**Pseudomonas aeruginosa PA2897 (Probable transcriptional regulator) [Q9HZV0]**

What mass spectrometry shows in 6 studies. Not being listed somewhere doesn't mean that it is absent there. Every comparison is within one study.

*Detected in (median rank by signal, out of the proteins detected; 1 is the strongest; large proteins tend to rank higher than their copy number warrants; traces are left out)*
cultured cells | rank 1800 of 3800 (5 studies, 1100 to 2300)
cultured cells (Pseudomonas aeruginosa with Pseudomonas phage WCHPA-P1) | rank 1900 of 3400 (1 study)
cultured cells (Pseudomonas aeruginosa with Pseudomonas phage phiKZ) | rank 2200 of 3300 (1 study)